Title: Gallus gallus SRSF4 (Serine and arginine rich splicing factor 4) [A0A3Q2UIV1]

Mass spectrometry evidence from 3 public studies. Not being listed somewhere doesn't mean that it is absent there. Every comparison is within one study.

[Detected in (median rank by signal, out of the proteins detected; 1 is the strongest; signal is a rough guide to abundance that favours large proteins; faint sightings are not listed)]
chondrogenic micromass culture | #140 of 5900 (1 study)
brain | #610 of 6300 (1 study)

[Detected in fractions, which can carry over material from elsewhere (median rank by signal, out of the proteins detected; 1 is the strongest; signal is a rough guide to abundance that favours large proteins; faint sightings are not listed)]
DT40 cells, chromatin | #180 of 4200 (1 study)

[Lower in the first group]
chondrogenic micromass cultures from chicken embryonic limb bud chondroprogenitor cells | day 15 vs day 1 of chondrogenic culture | 2.3x (n=3)